# Proteome of control mouse embryos at the morula stage (1 to 339 of 1356)

Mouse embryos were grown to the morula, the compacted ball of cells formed before the blastocyst. Their zona pellucida was removed with acidic Tyrode's solution, and pooled embryos were profiled by label-free mass spectrometry. They served as controls for embryos lacking Wdr74, which is needed for ribosome biogenesis.

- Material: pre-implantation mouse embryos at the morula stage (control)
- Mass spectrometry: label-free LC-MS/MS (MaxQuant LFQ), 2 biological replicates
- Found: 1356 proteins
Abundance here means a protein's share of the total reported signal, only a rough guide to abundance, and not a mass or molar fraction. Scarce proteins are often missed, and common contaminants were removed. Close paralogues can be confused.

Gene,Name,Amount (%),Detected in
Padi6,Inactive protein-arginine deiminase type-6,14,2/2
Ldhb,L-lactate dehydrogenase B chain,13,2/2
Tle6,Transducin-like enhancer protein 6,3.8,2/2
Nlrp14,"NACHT, LRR and PYD domains-containing protein 14",3.8,2/2
Nlrp5,"NACHT, LRR and PYD domains-containing protein 5",3.7,2/2
Khdc3,KH domain-containing protein 3,3.2,2/2
Hspa8,Heat shock cognate 71 kDa protein,3.1,2/2
Uchl1,Ubiquitin carboxyl-terminal hydrolase isozyme L1,2.3,2/2
Uhrf1,E3 ubiquitin-protein ligase UHRF1,1.9,2/2
Actg1,"Actin, cytoplasmic 2",1.8,2/2
Tuba1c/Tuba1a/Tuba8,Tubulin alpha-1C chain,1.7,2/2
Hsp90aa1,Heat shock protein HSP 90-alpha,1.7,2/2
Dnmt1,DNA (cytosine-5)-methyltransferase 1,1.6,2/2
Nlrp4f,"NACHT, LRR and PYD domains-containing protein 4F",1.2,2/2
Pla2g4c,Cytosolic phospholipase A2 gamma,1.1,2/2
Pkm,Pyruvate kinase PKM,0.88,2/2
Pecr,Peroxisomal trans-2-enoyl-CoA reductase,0.85,2/2
Rdx,Radixin,0.75,2/2
Rps27a/Uba52/Ubb/…,Ubiquitin-ribosomal protein eS31 fusion protein,0.69,2/2
G6pdx,Glucose-6-phosphate 1-dehydrogenase X,0.69,2/2
Hsp90ab1,Heat shock protein HSP 90-beta,0.67,2/2
Eef1a1,Elongation factor 1-alpha 1,0.66,2/2
Npm2,Nucleoplasmin-2,0.66,2/2
Cltc,Clathrin heavy chain 1,0.64,2/2
Ywhaz,14-3-3 protein zeta/delta,0.61,2/2
Ooep,Oocyte-expressed protein homolog,0.61,2/2
Akr1b1,Aldo-keto reductase family 1 member B1,0.57,2/2
Tubb4b,Tubulin beta-4B chain,0.56,2/2
Prdx1,Peroxiredoxin-1,0.51,2/2
Hsp90b1,Endoplasmin,0.5,2/2
Zbed3,Zinc finger BED domain-containing protein 3,0.44,2/2
Hspd1,"60 kDa heat shock protein, mitochondrial",0.43,2/2
Ddb1,DNA damage-binding protein 1,0.41,2/2
Eef2,Elongation factor 2,0.41,2/2
Bpgm,Bisphosphoglycerate mutase,0.4,2/2
Sod1,Superoxide dismutase [Cu-Zn],0.36,2/2
Aldh9a1,4-trimethylaminobutyraldehyde dehydrogenase,0.36,2/2
Uba1,Ubiquitin-like modifier-activating enzyme 1,0.35,2/2
Atp5f1a,"ATP synthase F(1) complex subunit alpha, mitochondrial",0.34,2/2
Nlrp9b,"NACHT, LRR and PYD domains-containing protein 9B",0.33,2/2
Ywhag,14-3-3 protein gamma,0.32,2/2
Hspa5,Endoplasmic reticulum chaperone BiP,0.31,2/2
Mvp,Major vault protein,0.3,2/2
Ube2d3,Ubiquitin-conjugating enzyme E2 D3,0.3,2/2
Aldh7a1,Alpha-aminoadipic semialdehyde dehydrogenase,0.29,2/2
Nudt5,ADP-sugar pyrophosphatase,0.29,2/2
Stip1,Stress-induced-phosphoprotein 1,0.29,2/2
Skp1,S-phase kinase-associated protein 1,0.28,2/2
Cul1,Cullin-1,0.27,2/2
Gapdh,Glyceraldehyde-3-phosphate dehydrogenase,0.26,2/2
Cand1,Cullin-associated NEDD8-dissociated protein 1,0.25,2/2
Aldoa,Fructose-bisphosphate aldolase A,0.24,2/2
Hsph1,Heat shock protein 105 kDa,0.24,2/2
Impdh2,Inosine-5'-monophosphate dehydrogenase 2,0.24,2/2
Cfl1,Cofilin-1,0.23,2/2
Zp2,Zona pellucida sperm-binding protein 2,0.23,2/2
Plaa,Phospholipase A-2-activating protein,0.23,2/2
H2bc7/Hist1h2bp/H2bc3/…,Histone H2B type 1-F/J/L,0.22,2/2
Atp5f1b,"ATP synthase F(1) complex catalytic subunit beta, mitochondrial",0.22,2/2
Nlrp4a,"NACHT, LRR and PYD domains-containing protein 4A",0.22,2/2
Gdi2,Rab GDP dissociation inhibitor beta,0.21,2/2
Anxa7,Annexin A7,0.21,2/2
Prdx2,Peroxiredoxin-2,0.21,2/2
Myh9,Myosin-9,0.2,2/2
Vcp,Transitional endoplasmic reticulum ATPase,0.2,2/2
Ckb,Creatine kinase B-type,0.19,2/2
H3c2/H3c1/H3-3a/…,Histone H3.2,0.19,2/2
Akr1a1,Aldo-keto reductase family 1 member A1,0.19,2/2
Pdcd6ip,Programmed cell death 6-interacting protein,0.18,2/2
Oas1c,Inactive 2'-5' oligoadenylate synthetase 1C,0.18,2/2
Nsf,Vesicle-fusing ATPase,0.18,2/2
Paox,Peroxisomal N(1)-acetyl-spermine/spermidine oxidase,0.17,2/2
Mdh2,"Malate dehydrogenase, mitochondrial",0.17,2/2
Actn4,Alpha-actinin-4,0.16,2/2
Sfn,14-3-3 protein sigma,0.16,2/2
Hspa9,"Stress-70 protein, mitochondrial",0.16,2/2
Ywhae,14-3-3 protein epsilon,0.16,2/2
Mtmr14,"Phosphatidylinositol-3,5-bisphosphate 3-phosphatase MTMR14",0.16,2/2
Ywhaq,14-3-3 protein theta,0.16,2/2
Dld,"Dihydrolipoyl dehydrogenase, mitochondrial",0.16,2/2
Ran,GTP-binding nuclear protein Ran,0.16,2/2
Alpg,"Alkaline phosphatase, germ cell type",0.16,2/2
Prdx4,Peroxiredoxin-4,0.15,1/2
Aldh2,"Aldehyde dehydrogenase, mitochondrial",0.15,2/2
Ezhip,EZH inhibitory protein,0.15,2/2
Cct8,T-complex protein 1 subunit theta,0.14,2/2
Eea1,Early endosome antigen 1,0.14,2/2
Eif4a1,Eukaryotic initiation factor 4A-I,0.14,2/2
Rufy1,RUN and FYVE domain-containing protein 1,0.14,2/2
Lcp1,Plastin-2,0.13,2/2
Ncl,Nucleolin,0.13,2/2
Tkt,Transketolase,0.13,2/2
Spin1,Spindlin-1,0.13,2/2
Aass,"Alpha-aminoadipic semialdehyde synthase, mitochondrial",0.13,2/2
Hspa4,Heat shock 70 kDa protein 4,0.13,2/2
Ogdh,2-oxoglutarate dehydrogenase complex component E1,0.12,2/2
Eef1g,Elongation factor 1-gamma,0.12,2/2
Ppia,Peptidyl-prolyl cis-trans isomerase A,0.12,2/2
Ecpas,Proteasome adapter and scaffold protein ECM29,0.11,2/2
Nlrp4b,"NACHT, LRR and PYD domains-containing protein 4B",0.11,2/2
Rps3,Small ribosomal subunit protein uS3,0.11,2/2
Ggct,Gamma-glutamylcyclotransferase,0.11,2/2
St13,Hsc70-interacting protein,0.11,2/2
Sugt1,Protein SGT1 homolog,0.1,2/2
Thop1,Thimet oligopeptidase,0.1,2/2
Flnb,Filamin-B,0.1,2/2
Kpna2,Importin subunit alpha-1,0.1,2/2
Aco1,Cytoplasmic aconitate hydratase,0.099,2/2
Isyna1,Inositol-3-phosphate synthase 1,0.099,2/2
Eno1,Alpha-enolase,0.099,2/2
Cryl1,Lambda-crystallin homolog,0.099,2/2
Kpnb1,Importin subunit beta-1,0.097,2/2
Nap1l4,Nucleosome assembly protein 1-like 4,0.097,2/2
Tubb2a,Tubulin beta-2A chain,0.096,2/2
Tcp1,T-complex protein 1 subunit alpha,0.094,2/2
Pebp1,Phosphatidylethanolamine-binding protein 1,0.094,2/2
Immt,MICOS complex subunit Mic60,0.094,2/2
Wdr1,WD repeat-containing protein 1,0.091,2/2
Acat1,"Acetyl-CoA acetyltransferase, mitochondrial",0.091,2/2
H4c1,Histone H4,0.091,2/2
Cct3,T-complex protein 1 subunit gamma,0.09,2/2
Rab14,Ras-related protein Rab-14,0.089,2/2
Pdia3,Protein disulfide-isomerase A3,0.086,2/2
Hist1h2af/H2ac12/H2aj/…,Histone H2A type 1-F,0.085,2/2
Mthfd1,"C-1-tetrahydrofolate synthase, cytoplasmic",0.082,2/2
Trim43a,Tripartite motif-containing protein 43A,0.082,2/2
Cct6a,T-complex protein 1 subunit zeta,0.081,2/2
Cct2,T-complex protein 1 subunit beta,0.08,2/2
Acox3,Peroxisomal acyl-coenzyme A oxidase 3,0.079,2/2
Ddx19a,ATP-dependent RNA helicase DDX19A,0.078,2/2
Gdpd1,Lysophospholipase D GDPD1,0.078,2/2
Cct4,T-complex protein 1 subunit delta,0.078,2/2
Cct5,T-complex protein 1 subunit epsilon,0.077,2/2
Tubb2b,Tubulin beta-2B chain,0.077,2/2
Gmds,"GDP-mannose 4,6 dehydratase",0.076,2/2
Psmd5,26S proteasome non-ATPase regulatory subunit 5,0.076,2/2
Gpd1l,Glycerol-3-phosphate dehydrogenase 1-like protein,0.074,2/2
Gstm5,Glutathione S-transferase Mu 5,0.074,2/2
Anxa6,Annexin A6,0.073,2/2
Otub1,Ubiquitin thioesterase OTUB1,0.072,2/2
Guca1a,Guanylyl cyclase-activating protein 1,0.068,2/2
Tbc1d15,TBC1 domain family member 15,0.066,2/2
Zp1,Zona pellucida sperm-binding protein 1,0.065,2/2
Rack1,Small ribosomal subunit protein RACK1,0.065,2/2
Rps14,Small ribosomal subunit protein uS11,0.065,2/2
Hspe1,"10 kDa heat shock protein, mitochondrial",0.065,2/2
Apeh,Acylamino-acid-releasing enzyme,0.065,2/2
Copa,Coatomer subunit alpha,0.064,2/2
Rps16,Small ribosomal subunit protein uS9,0.064,2/2
Kbtbd8,Kelch repeat and BTB domain-containing protein 8,0.064,2/2
Ipo5,Importin-5,0.063,2/2
Gyg1,Glycogenin-1,0.063,2/2
Cct7,T-complex protein 1 subunit eta,0.062,2/2
Pgs1,"CDP-diacylglycerol--glycerol-3-phosphate 3-phosphatidyltransferase, mitochondrial",0.061,2/2
Pabpc1,Polyadenylate-binding protein 1,0.06,2/2
Set,Protein SET,0.06,2/2
Eef1d,Elongation factor 1-delta,0.06,2/2
Dstn,Destrin,0.06,2/2
Gps1,COP9 signalosome complex subunit 1,0.059,2/2
Lonp1,"Lon protease homolog, mitochondrial",0.058,2/2
Gsta4,Glutathione S-transferase A4,0.058,2/2
Adss2,Adenylosuccinate synthetase isozyme 2,0.058,2/2
Pgk1,Phosphoglycerate kinase 1,0.056,2/2
Cs,"Citrate synthase, mitochondrial",0.056,2/2
Gda,Guanine deaminase,0.054,2/2
Ldhc,L-lactate dehydrogenase C chain,0.054,2/2
Gpi,Glucose-6-phosphate isomerase,0.054,2/2
Rplp0,Large ribosomal subunit protein uL10,0.053,2/2
Rps19,Small ribosomal subunit protein eS19,0.053,2/2
Vdac3,Non-selective voltage-gated ion channel VDAC3,0.053,2/2
Rars1,"Arginine--tRNA ligase, cytoplasmic",0.052,2/2
Nasp,Nuclear autoantigenic sperm protein,0.052,2/2
Aifm1,"Apoptosis-inducing factor 1, mitochondrial",0.052,2/2
Idh3a,"Isocitrate dehydrogenase [NAD] subunit alpha, mitochondrial",0.051,2/2
Hprt1,Hypoxanthine-guanine phosphoribosyltransferase,0.051,2/2
Rab1b,Ras-related protein Rab-1B,0.051,2/2
Phb2,Prohibitin-2,0.051,2/2
Rpsa,Small ribosomal subunit protein uS2,0.05,2/2
Dnaja1,DnaJ homolog subfamily A member 1,0.05,2/2
Nme2,Nucleoside diphosphate kinase B,0.05,2/2
Rpl12,Large ribosomal subunit protein uL11,0.05,2/2
Rab11b/Rab11a,Ras-related protein Rab-11B,0.049,2/2
Tomm34,Mitochondrial import receptor subunit TOM34,0.049,2/2
Nudc,Nuclear migration protein nudC,0.048,2/2
Dync1h1,Cytoplasmic dynein 1 heavy chain 1,0.048,2/2
Copb1,Coatomer subunit beta,0.047,2/2
Ddx5,Probable ATP-dependent RNA helicase DDX5,0.047,2/2
Pa2g4,Proliferation-associated protein 2G4,0.046,2/2
Copb2,Coatomer subunit beta',0.045,2/2
Eif2s3x/Eif2s3y,"Eukaryotic translation initiation factor 2 subunit 3, X-linked",0.045,2/2
Nipsnap2,Protein NipSnap homolog 2,0.045,2/2
Mat2a,S-adenosylmethionine synthase isoform type-2,0.045,2/2
Pcna,Proliferating cell nuclear antigen,0.044,2/2
Oas1d,Inactive 2'-5'-oligoadenylate synthase 1D,0.043,2/2
Tuba3a,Tubulin alpha-3 chain,0.043,2/2
Nub1,NEDD8 ultimate buster 1,0.043,2/2
Prdx5,"Peroxiredoxin-5, mitochondrial",0.043,2/2
Ywhab,14-3-3 protein beta/alpha,0.043,2/2
Eprs1,Bifunctional glutamate/proline--tRNA ligase,0.043,2/2
Bcl2l10,Bcl-2-like protein 10,0.043,2/2
Npm1,Nucleophosmin,0.043,2/2
Ap1b1,AP-1 complex subunit beta-1,0.042,2/2
Phgdh,D-3-phosphoglycerate dehydrogenase,0.042,2/2
Dnm1l,Dynamin-1-like protein,0.042,2/2
Rpl22,Large ribosomal subunit protein eL22,0.042,2/2
Cops4,COP9 signalosome complex subunit 4,0.042,2/2
Nsfl1c,NSFL1 cofactor p47,0.042,2/2
Mdh1,"Malate dehydrogenase, cytoplasmic",0.042,2/2
Rps20,Small ribosomal subunit protein uS10,0.041,2/2
Rps11,Small ribosomal subunit protein uS17,0.041,2/2
Rfc4,Replication factor C subunit 4,0.041,1/2
Tbca,Tubulin-specific chaperone A,0.041,2/2
Rpl11,Large ribosomal subunit protein uL5,0.04,2/2
Hsd17b4,Peroxisomal multifunctional enzyme type 2,0.04,2/2
Hnrnpa1,Heterogeneous nuclear ribonucleoprotein A1,0.04,2/2
Rgn,Regucalcin,0.04,2/2
Myh11,Myosin-11,0.04,2/2
Calr,Calreticulin,0.04,2/2
Ctps1,CTP synthase 1,0.039,2/2
Syncrip,Heterogeneous nuclear ribonucleoprotein Q,0.039,2/2
Nlrp9a,"NACHT, LRR and PYD domains-containing protein 9A",0.039,2/2
Cnbp,CCHC-type zinc finger nucleic acid binding protein,0.039,2/2
Pfn1,Profilin-1,0.039,2/2
P4hb,Protein disulfide-isomerase,0.039,2/2
Cpt2,"Carnitine O-palmitoyltransferase 2, mitochondrial",0.038,2/2
Hnrnpa2b1,Heterogeneous nuclear ribonucleoproteins A2/B1,0.038,2/2
Sypl1,Synaptophysin-like protein 1,0.038,2/2
Phb1,Prohibitin 1,0.038,2/2
Dlst,"Dihydrolipoyllysine-residue succinyltransferase component of 2-oxoglutarate dehydrogenase complex, mitochondrial",0.038,2/2
Pls1,Plastin-1,0.038,2/2
Pdxk,Pyridoxal kinase,0.037,2/2
Eif4g1,Eukaryotic translation initiation factor 4 gamma 1,0.037,2/2
Ddx3x/D1Pas1,ATP-dependent RNA helicase DDX3X,0.037,2/2
Tuba4a,Tubulin alpha-4A chain,0.037,2/2
Pafah1b1,Platelet-activating factor acetylhydrolase IB subunit beta,0.036,2/2
Rps18,Small ribosomal subunit protein uS13,0.036,2/2
Pcbp1,Poly(rC)-binding protein 1,0.036,2/2
Trim28,Transcription intermediary factor 1-beta,0.035,2/2
Rab6a,Ras-related protein Rab-6A,0.035,2/2
Dnaja2,DnaJ homolog subfamily A member 2,0.035,2/2
Hnrnpab,Heterogeneous nuclear ribonucleoprotein A/B,0.035,2/2
Uqcrc2,"Cytochrome b-c1 complex subunit 2, mitochondrial",0.035,2/2
Fkbp4,Peptidyl-prolyl cis-trans isomerase FKBP4,0.035,2/2
Tubb5,Tubulin beta-5 chain,0.034,2/2
Lrrc47,Leucine-rich repeat-containing protein 47,0.034,2/2
Ube2k,Ubiquitin-conjugating enzyme E2 K,0.034,2/2
Pitrm1,"Presequence protease, mitochondrial",0.034,2/2
Pdia6,Protein disulfide-isomerase A6,0.034,2/2
Atp6v1a,V-type proton ATPase catalytic subunit A,0.034,2/2
Uso1,General vesicular transport factor p115,0.033,2/2
Map4,Microtubule-associated protein 4,0.033,2/2
Usp9x,Ubiquitin carboxyl-terminal hydrolase 9X,0.033,2/2
Hnrnpu,Heterogeneous nuclear ribonucleoprotein U,0.033,2/2
Daglb,Diacylglycerol lipase-beta,0.032,2/2
Arf5,ADP-ribosylation factor 5,0.032,2/2
Naca,Nascent polypeptide-associated complex subunit alpha,0.032,2/2
Aldh4a1,"Delta-1-pyrroline-5-carboxylate dehydrogenase, mitochondrial",0.032,2/2
Afg3l2,Mitochondrial inner membrane m-AAA protease component AFG3L2,0.032,2/2
Cse1l,Exportin-2,0.031,2/2
Marchf5,E3 ubiquitin-protein ligase MARCHF5,0.031,2/2
Cdk1,Cyclin-dependent kinase 1,0.031,2/2
Uba6,Ubiquitin-like modifier-activating enzyme 6,0.031,2/2
Cfl2,Cofilin-2,0.031,2/2
Ywhah,14-3-3 protein eta,0.031,2/2
Vdac2,Non-selective voltage-gated ion channel VDAC2,0.03,2/2
Rps13,Small ribosomal subunit protein uS15,0.03,2/2
Rpl23a,Large ribosomal subunit protein uL23,0.03,2/2
Sfpq,"Splicing factor, proline- and glutamine-rich",0.03,2/2
Hadha,"Trifunctional enzyme subunit alpha, mitochondrial",0.03,2/2
Psmd2,26S proteasome non-ATPase regulatory subunit 2,0.029,2/2
Dnajc7,DnaJ homolog subfamily C member 7,0.029,2/2
Ipo7,Importin-7,0.029,2/2
Cycs,"Cytochrome c, somatic",0.028,2/2
Cul4b,Cullin-4B,0.028,2/2
Rpl31,Large ribosomal subunit protein eL31,0.028,2/2
Ada,Adenosine deaminase,0.028,2/2
Arg2,"Arginase-2, mitochondrial",0.028,2/2
Tubb6,Tubulin beta-6 chain,0.028,2/2
Eif3c,Eukaryotic translation initiation factor 3 subunit C,0.028,2/2
Gcsh,"Glycine cleavage system H protein, mitochondrial",0.027,1/2
Ak4,"Adenylate kinase 4, mitochondrial",0.027,2/2
Eif3a,Eukaryotic translation initiation factor 3 subunit A,0.027,2/2
Arhgdia,Rho GDP-dissociation inhibitor 1,0.027,2/2
Rps3a,Small ribosomal subunit protein eS1,0.027,2/2
Cox4i1,"Cytochrome c oxidase subunit 4 isoform 1, mitochondrial",0.027,2/2
Txnrd1,"Thioredoxin reductase 1, cytoplasmic",0.026,2/2
Tpi1,Triosephosphate isomerase,0.026,2/2
Gbe1,"1,4-alpha-glucan-branching enzyme",0.026,2/2
Bhmt,Betaine--homocysteine S-methyltransferase 1,0.026,2/2
Akr7a2,Aflatoxin B1 aldehyde reductase member 2,0.026,2/2
Psat1,Phosphoserine aminotransferase,0.026,2/2
Slc25a5,ADP/ATP translocase 2,0.026,2/2
Arcn1,Coatomer subunit delta,0.026,2/2
Atp6v1b2,"V-type proton ATPase subunit B, brain isoform",0.025,2/2
Myl6,Myosin light polypeptide 6,0.025,2/2
Hnrnpk,Heterogeneous nuclear ribonucleoprotein K,0.025,2/2
Cops2,COP9 signalosome complex subunit 2,0.025,2/2
Dnaja4,DnaJ homolog subfamily A member 4,0.025,2/2
Atg16l1,Autophagy-related protein 16-1,0.025,2/2
Rps8,Small ribosomal subunit protein eS8,0.025,2/2
Akr1b8/Akr1b7,Aldose reductase-related protein 2,0.025,1/2
Fbxw15,F-box/WD repeat-containing protein 15,0.024,2/2
Pacsin2,Protein kinase C and casein kinase substrate in neurons protein 2,0.024,2/2
Psmd9,26S proteasome non-ATPase regulatory subunit 9,0.024,2/2
Psma6,Proteasome subunit alpha type-6,0.024,2/2
Galm,Galactose mutarotase,0.024,2/2
Eloc,Elongin-C,0.024,2/2
Bub1b,Mitotic checkpoint serine/threonine-protein kinase BUB1 beta,0.024,2/2
Tacc3,Transforming acidic coiled-coil-containing protein 3,0.023,2/2
Usp5,Ubiquitin carboxyl-terminal hydrolase 5,0.023,2/2
Rbbp7,Histone-binding protein RBBP7,0.023,2/2
Gars1,Glycine--tRNA ligase,0.023,2/2
Glrx,Glutaredoxin-1,0.023,2/2
Serbp1,SERPINE1 mRNA-binding protein 1,0.023,2/2
Coro1c,Coronin-1C,0.023,2/2
Tnpo1,Transportin-1,0.023,2/2
Pdha1,"Pyruvate dehydrogenase E1 component subunit alpha, somatic form, mitochondrial",0.023,2/2
Hspa4l,Heat shock 70 kDa protein 4L,0.023,2/2
Xpo1,Exportin-1,0.023,2/2
Rpl27,Large ribosomal subunit protein eL27,0.023,2/2
Elob,Elongin-B,0.023,2/2
Rbx1,E3 ubiquitin-protein ligase RBX1,0.022,2/2
Eif2s1,Eukaryotic translation initiation factor 2 subunit 1,0.022,2/2
Slc25a31,ADP/ATP translocase 4,0.022,2/2
Nexn,Nexilin,0.022,2/2
Hnrnpc,Heterogeneous nuclear ribonucleoproteins C1/C2,0.022,2/2
Cops7a,COP9 signalosome complex subunit 7a,0.021,2/2
Ube2n,Ubiquitin-conjugating enzyme E2 N,0.021,2/2
Rps7,Small ribosomal subunit protein eS7,0.021,2/2
Dst,Dystonin,0.021,1/2
Rps17,Small ribosomal subunit protein eS17,0.021,2/2
Ahcy,Adenosylhomocysteinase,0.021,2/2
Sdha,"Succinate dehydrogenase [ubiquinone] flavoprotein subunit, mitochondrial",0.021,2/2
Rps4x,Small ribosomal subunit protein eS4,0.021,2/2
Nap1l1,Nucleosome assembly protein 1-like 1,0.021,2/2
Rps12,Small ribosomal subunit protein eS12,0.021,2/2
Psmd3,26S proteasome non-ATPase regulatory subunit 3,0.02,2/2
Akap12,A-kinase anchor protein 12,0.02,2/2
Ccdc6,Coiled-coil domain-containing protein 6,0.02,2/2

Oocyte-derived proteins such as Padi6, Tle6, Nlrp5, Khdc3 and Nlrp14 still head the list, alongside Ldhb. Dnmt1 ranks higher here than in earlier cleavage stages.